# OARD1 (ADP-ribose glycohydrolase OARD1), Bos taurus

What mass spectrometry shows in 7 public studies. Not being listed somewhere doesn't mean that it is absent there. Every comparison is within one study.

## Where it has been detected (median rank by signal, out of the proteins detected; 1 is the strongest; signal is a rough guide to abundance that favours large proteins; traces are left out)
submandibular gland; no. 1100 of 3100 (1 study)
soft palate epithelial cells (Bos taurus with Foot-and-mouth disease virus); no. 1200 of 2400 (1 study)
rumen epithelium; no. 1500 of 3000 (1 study)
peripheral blood lymphocytes; no. 1200 of 1900 (1 study)
arcuate nucleus; no. 2100 of 4300 (1 study)
kidney; no. 2400 of 5200 (1 study)
anterior pituitary; no. 2400 of 3800 (1 study)